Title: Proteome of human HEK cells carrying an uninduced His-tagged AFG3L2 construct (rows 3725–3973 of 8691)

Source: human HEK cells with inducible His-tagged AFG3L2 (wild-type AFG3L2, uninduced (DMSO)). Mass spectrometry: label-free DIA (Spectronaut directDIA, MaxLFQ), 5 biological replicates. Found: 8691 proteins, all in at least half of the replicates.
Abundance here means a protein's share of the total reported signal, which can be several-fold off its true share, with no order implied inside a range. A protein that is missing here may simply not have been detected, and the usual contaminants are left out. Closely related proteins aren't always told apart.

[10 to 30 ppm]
ATP-binding cassette sub-family D member 3 (ABCD3)
Protein ABHD15 (ABHD15)
Acetyl-coenzyme A synthetase 2-like, mitochondrial (ACSS1)
Disintegrin and metalloproteinase domain-containing protein 17 (ADAM17)
ATPase family gene 2 protein homolog B (AFG2B)
Ferroptosis suppressor protein 1 (AIFM2)
Alpha-1,3/1,6-mannosyltransferase ALG2 (ALG2)
Alpha-1,2-mannosyltransferase ALG9 (ALG9)
Ankyrin repeat domain-containing protein 13A (ANKRD13A)
AP-1 complex subunit gamma-like 2 (AP1G2)
AP-3 complex subunit mu-1 (AP3M1)
Brefeldin A-inhibited guanine nucleotide-exchange protein 1 (ARFGEF1)
Brefeldin A-inhibited guanine nucleotide-exchange protein 2 (ARFGEF2)
AT-rich interactive domain-containing protein 1B (ARID1B)
E3 ubiquitin-protein ligase ARIH2 (ARIH2)
Arpin (ARPIN)
Tether containing UBX domain for GLUT4 (ASPSCR1)
Autophagy-related protein 2 homolog B (ATG2B)
Autophagy protein 5 (ATG5)
Serine-protein kinase ATM (ATM)
Renin receptor (ATP6AP2)
V-type proton ATPase subunit F (ATP6V1F)
Beta-1,3-galactosyltransferase 6 (B3GALT6)
Galactosylgalactosylxylosylprotein 3-beta-glucuronosyltransferase 3 (B3GAT3)
Bargin (BARGIN)
Basal cell adhesion molecule (BCAM)
Transcription factor BTF3 (BTF3)
Uncharacterized protein C19orf47 (C19orf47)
Voltage-dependent calcium channel subunit alpha-2/delta-1 (CACNA2D1)
Calcium/calmodulin-dependent protein kinase kinase 2 (CAMKK2)
Cullin-associated NEDD8-dissociated protein 2 (CAND2)
F-actin-uncapping protein LRRC16A (CARMIL1)
Caveolin-1 (CAV1)
E3 ubiquitin-protein ligase Hakai (CBLL1)
Girdin (CCDC88A)
Complement decay-accelerating factor (CD55)
M-phase inducer phosphatase 3 (CDC25C)
Cell surface hyaluronidase CEMIP2 (CEMIP2)
Centrosomal protein of 76 kDa (CEP76)
Serine/threonine-protein kinase Chk1 (CHEK1)
Serine/threonine-protein kinase Chk2 (CHEK2)
Rab proteins geranylgeranyltransferase component A 2 (CHML)
Calcineurin B homologous protein 1 (CHP1)
Carbohydrate sulfotransferase 14 (CHST14)
Protein canopy homolog 3 (CNPY3)
NADPH-dependent 3-demethoxyubiquinone 3-hydroxylase, mitochondrial (COQ7)
Quinone oxidoreductase-like protein 1 (CRYZL1)
Cystathionine gamma-lyase (CTH)
Protein CUSTOS (CUSTOS)
Uncharacterized protein CXorf38 (CXorf38)
Cytochrome b-245 light chain (CYBA)
Ubiquitin carboxyl-terminal hydrolase CYLD (CYLD)
DDB1- and CUL4-associated factor 11 (DCAF11)
DDB1- and CUL4-associated factor 16 (DCAF16)
DDB1- and CUL4-associated factor 6 (DCAF6)
DNA damage-binding protein 2 (DDB2)
ATP-dependent DNA helicase DDX11 (DDX11)
Probable ATP-dependent RNA helicase DHX34 (DHX34)
Dynein axonemal assembly factor 5 (DNAAF5)
DnaJ homolog subfamily C member 17 (DNAJC17)
Dedicator of cytokinesis protein 4 (DOCK4)
Protein C-mannosyl-transferase DPY19L1 (DPY19L1)
tRNA-dihydrouridine(16/17) synthase [NAD(P)(+)]-like (DUS1L)
Segment polarity protein dishevelled homolog DVL-2 (DVL2)
Segment polarity protein dishevelled homolog DVL-3 (DVL3)
Ephrin-B1 (EFNB1)
Elongin-A (ELOA)
ER membrane protein complex subunit 9 (EMC9)
Gamma-enolase (ENO2)
Endosome-associated-trafficking regulator 1 (ENTR1)
Ephrin type-A receptor 7 (EPHA7)
Erbin (ERBIN)
Separin (ESPL1)
Exosome complex component RRP43 (EXOSC8)
Tumor necrosis factor receptor superfamily member 6 (FAS)
F-box only protein 3 (FBXO3)
F-box/WD repeat-containing protein 11 (FBXW11)
Peptidyl-prolyl cis-trans isomerase FKBP8 (FKBP8)
FAD synthase (FLAD1)
Fibronectin (FN1)
Lysophospholipase D GDPD1 (GDPD1)
D-glucuronyl C5-epimerase (GLCE)
Glucocorticoid modulatory element-binding protein 2 (GMEB2)
Golgi SNAP receptor complex member 2 (GOSR2)
G patch domain-containing protein 1 (GPATCH1)
Glycogen synthase kinase-3 beta (GSK3B)
Homeobox-containing protein 1 (HMBOX1)
Porphobilinogen deaminase (HMBS)
3-keto-steroid reductase/17-beta-hydroxysteroid dehydrogenase 7 (HSD17B7)
Inhibitor of Bruton tyrosine kinase (IBTK)
Intraflagellar transport protein 52 homolog (IFT52)
Insulin receptor (INSR)
Integrator complex subunit 6 (INTS6)
Protein IWS1 homolog (IWS1)
Junctional adhesion molecule C (JAM3)
2-oxoglutarate and iron-dependent oxygenase JMJD4 (JMJD4)
BTB/POZ domain-containing protein KCTD3 (KCTD3)
BTB/POZ domain-containing protein KCTD5 (KCTD5)
Lysine-specific histone demethylase 2 (KDM1B)
Lysine-specific demethylase 3A (KDM3A)
Histone-lysine N-methyltransferase 2B (KMT2B)
Serine beta-lactamase-like protein LACTB, mitochondrial (LACTB)
Serine/threonine-protein kinase LATS1 (LATS1)
LYR motif-containing protein 4 (LYRM4)
Microtubule-associated protein RP/EB family member 1 (MAPRE1)
Methyl-CpG-binding domain protein 2 (MBD2)
Membrane-bound glycerophospholipid O-acyltransferase 2 (MBOAT2)
Methylcrotonoyl-CoA carboxylase subunit alpha, mitochondrial (MCCC1)
Calcium uniporter regulatory subunit MCUb, mitochondrial (MCUB)
Mediator of RNA polymerase II transcription subunit 27 (MED27)
Methionine aminopeptidase 2 (METAP2)
E3 ubiquitin-protein ligase MGRN1 (MGRN1)
Microsomal glutathione S-transferase 1 (MGST1)
Melanoma inhibitory activity protein 2 (MIA2)
Protein MIS12 homolog (MIS12)
Muskelin (MKLN1)
Large ribosomal subunit protein bL19m (MRPL19)
Small ribosomal subunit protein uS10m (MRPS10)
Myocardin-related transcription factor B (MRTFB)
Myotubularin (MTM1)
Myotubularin-related protein 9 (MTMR9)
Alpha-N-acetylgalactosaminidase (NAGA)
Neutral cholesterol ester hydrolase 1 (NCEH1)
Nuclear receptor coactivator 7 (NCOA7)
Nuclear distribution protein nudE homolog 1 (NDE1)
NADH dehydrogenase [ubiquinone] 1 beta subcomplex subunit 8, mitochondrial (NDUFB8)
NADH dehydrogenase [ubiquinone] 1 subunit C2 (NDUFC2)
Serine/threonine-protein kinase Nek7 (NEK7)
Merlin (NF2)
Nuclear factor of activated T-cells 5 (NFAT5)
NFU1 iron-sulfur cluster scaffold homolog, mitochondrial (NFU1)
NHS-like protein 3 (NHSL3)
Nidogen-1 (NID1)
Nitric oxide-associated protein 1 (NOA1)
NOP protein chaperone 1 (NOPCHAP1)
Nuclear receptor 2C2-associated protein (NR2C2AP)
Histone-lysine N-methyltransferase, H3 lysine-36 specific (NSD1)
Endonuclease III-like protein 1 (NTHL1)
Nucleoporin p58/p45 (NUP58)
Nucleoredoxin (NXN)
OTU domain-containing protein 4 (OTUD4)
Presenilin-associated rhomboid-like protein, mitochondrial (PARL)
PAX-interacting protein 1 (PAXIP1)
Polycomb group RING finger protein 3 (PCGF3)
Protein disulfide-isomerase A5 (PDIA5)
PDZ domain-containing protein 8 (PDZD8)
Peroxisomal membrane protein 11B (PEX11B)
Peroxisomal ATPase PEX6 (PEX6)
Prefoldin subunit 5 (PFDN5)
PHD finger protein 14 (PHF14)
Phosphorylase b kinase regulatory subunit beta (PHKB)
E3 SUMO-protein ligase PIAS2 (PIAS2)
GPI ethanolamine phosphate transferase 1 (PIGN)
Pleckstrin homology domain-containing family A member 1 (PLEKHA1)
Paraneoplastic antigen Ma2 (PNMA2)
Protein O-glucosyltransferase 1 (POGLUT1)
Protein O-glucosyltransferase 2 (POGLUT2)
DNA polymerase epsilon subunit 2 (POLE2)
DNA polymerase subunit gamma-1 (POLG)
Peptidyl-prolyl cis-trans isomerase G (PPIG)
Inositol hexakisphosphate and diphosphoinositol-pentakisphosphate kinase 2 (PPIP5K2)
Protein phosphatase 1L (PPM1L)
Protein phosphatase 1 regulatory subunit 12C (PPP1R12C)
Serine/threonine-protein phosphatase 2A 56 kDa regulatory subunit gamma isoform (PPP2R5C)
Histone-lysine N-methyltransferase PRDM16 (PRDM16)
Protein kinase C iota type (PRKCI)
Pre-mRNA-splicing factor 18 (PRPF18)
Proteasome assembly chaperone 3 (PSMG3)
Polypyrimidine tract-binding protein 2 (PTBP2)
Ras-related protein Rab-4B (RAB4B)
Ras-related C3 botulinum toxin substrate 1 (RAC1)
RPA-related protein RADX (RADX)
Ral GTPase-activating protein subunit alpha-1 (RALGAPA1)
Rap guanine nucleotide exchange factor 6 (RAPGEF6)
Ras-associated and pleckstrin homology domains-containing protein 1 (RAPH1)
Ras GTPase-activating protein nGAP (RASAL2)
RNA-binding protein 6 (RBM6)
Receptor expression-enhancing protein 4 (REEP4)
Refilin-B (RFLNB)
MHC class II regulatory factor RFX1 (RFX1)
E3 ubiquitin-protein ligase RING1 (RING1)
E3 ubiquitin-protein ligase RNF114 (RNF114)
E3 ubiquitin-protein ligase RNF123 (RNF123)
E3 ubiquitin-protein ligase RNF31 (RNF31)
RNA-binding region-containing protein 3 (RNPC3)
Ribosomal protein uL24-like (RPL26L1)
Large ribosomal subunit protein uL2 (RPL8)
SH3 domain-binding protein 4 (SH3BP4)
SH3 and PX domain-containing protein 2B (SH3PXD2B)
SHC-transforming protein 1 (SHC1)
Paired amphipathic helix protein Sin3b (SIN3B)
Homeobox protein SIX1 (SIX1)
Brain mitochondrial carrier protein 1 (SLC25A14)
Peroxisomal membrane protein PMP34 (SLC25A17)
Solute carrier family 25 member 33 (SLC25A33)
Sodium-coupled neutral amino acid symporter 1 (SLC38A1)
Zinc transporter ZIP10 (SLC39A10)
SWI/SNF-related matrix-associated actin-dependent regulator of chromatin subfamily A containing DEAD/H box 1 (SMARCAD1)
E3 ubiquitin-protein ligase SMURF1 (SMURF1)
Alpha-synuclein (SNCA)
Ankyrin repeat domain-containing protein SOWAHC (SOWAHC)
Cytospin-A (SPECC1L)
Mitochondrial inner membrane m-AAA protease component paraplegin (SPG7)
Spindlin-1 (SPIN1)
SLIT-ROBO Rho GTPase-activating protein 1 (SRGAP1)
Serine/arginine-rich splicing factor 2 (SRSF2)
Cohesin subunit SA-1 (STAG1)
Serine/threonine-protein kinase 25 (STK25)
Serine/threonine-protein kinase 38-like (STK38L)
Striatin-interacting protein 1 (STRIP1)
Surfeit locus protein 1 (SURF1)
Small VCP/p97-interacting protein (SVIP)
TGF-beta-activated kinase 1 and MAP3K7-binding protein 2 (TAB2)
Transcription initiation factor TFIID subunit 12 (TAF12)
Transcription initiation factor TFIID subunit 5 (TAF5)
TBC1 domain family member 2B (TBC1D2B)
Tudor and KH domain-containing protein (TDRKH)
Peroxynitrite isomerase THAP4 (THAP4)
Probable tRNA(His) guanylyltransferase (THG1L)
Metalloproteinase inhibitor 1 (TIMP1)
Thymidine kinase, cytosolic (TK1)
TLE family member 5 (TLE5)
Transmembrane emp24 domain-containing protein 2 (TMED2)
Transmembrane protein 104 (TMEM104)
Transmembrane protein 33 (TMEM33)
Trimeric intracellular cation channel type B (TMEM38B)
Transmembrane protein 41A (TMEM41A)
Thiol S-methyltransferase TMT1A (TMT1A)
TNFAIP3-interacting protein 1 (TNIP1)
DNA topoisomerase 2-binding protein 1 (TOPBP1)
Apoptosis-stimulating of p53 protein 2 (TP53BP2)
TRAF3-interacting protein 1 (TRAF3IP1)
Trafficking protein particle complex subunit 8 (TRAPPC8)
E3 ubiquitin-protein ligase TRIM32 (TRIM32)
Triple functional domain protein (TRIO)
Tetratricopeptide repeat protein 28 (TTC28)
TELO2-interacting protein 1 homolog (TTI1)
Uveal autoantigen with coiled-coil domains and ankyrin repeats (UACA)
Ubiquitin-conjugating enzyme E2 Z (UBE2Z)
E3 ubiquitin-protein ligase UBR1 (UBR1)
Serine/threonine-protein kinase ULK3 (ULK3)
Uracil phosphoribosyltransferase homolog (UPRT)
Ubiquitin carboxyl-terminal hydrolase 32 (USP32)
Vacuolar protein sorting-associated protein 11 homolog (VPS11)
Vacuolar protein sorting-associated protein 53 homolog (VPS53)
Telomerase Cajal body protein 1 (WRAP53)
Transcriptional regulator Kaiso (ZBTB33)
Zinc finger SWIM domain-containing protein 8 (ZSWIM8)
Protein zwilch homolog (ZWILCH)